RNA polymerase sigma factor (rpoE), Pseudomonas putida

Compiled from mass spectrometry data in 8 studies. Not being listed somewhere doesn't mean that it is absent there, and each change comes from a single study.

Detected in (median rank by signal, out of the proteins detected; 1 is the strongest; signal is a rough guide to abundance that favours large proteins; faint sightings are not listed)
cultured cells [#1000 of 2100 (8 studies, middle half 840 to 1200)]

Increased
30 mM NaF vs no NaF in PP_3125 deletion — Pseudomonas putida KT2440 cells in early exponential growth — 2.9-fold (n=3)
0.2 mM NaF vs no NaF in crcB deletion — Pseudomonas putida KT2440 cells in early exponential growth — 2.1-fold (n=3)